Zymomonas mobilis UDP-N-acetylmuramoylalanine--D-glutamate ligase (murD)

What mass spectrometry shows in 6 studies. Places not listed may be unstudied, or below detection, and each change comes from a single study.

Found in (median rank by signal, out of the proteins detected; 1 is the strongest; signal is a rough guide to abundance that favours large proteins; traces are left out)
cultured cells: rank 530 of 1500 (6 studies, 370 to 780)

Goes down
cellobiose-adapted growth vs glucose growth [cell pellets of Zymomonas mobilis ZM4 expressing Caulobacter crescentus glycosyl hydrolase GH3]: 1.7× (n=3)
ammonium-limited shift to N2 fixation (2 h) vs ammonium-replete control at 2 h [anaerobic minimal-medium cultures of Zymomonas mobilis ZM4 grown on glucose]: 1.6× (n=2)
6 h vs first sample during ammonium-limited shift to N2 fixation [anaerobic minimal-medium cultures of Zymomonas mobilis ZM4 grown on glucose]: 1.8× (n=3)
0.6 M ethanol vs untreated minimal medium [Zymomonas mobilis ZM4 cultures grown anaerobically]: 1.6× (n=3)
0.8 M ethanol vs untreated minimal medium [Zymomonas mobilis ZM4 cultures grown anaerobically]: 1.7× (n=3)
0.1 M isobutanol vs untreated minimal medium [Zymomonas mobilis ZM4 cultures grown anaerobically]: 1.8× (n=4)
0.15 M isobutanol vs untreated minimal medium [Zymomonas mobilis ZM4 cultures grown anaerobically]: 2.1× (n=4)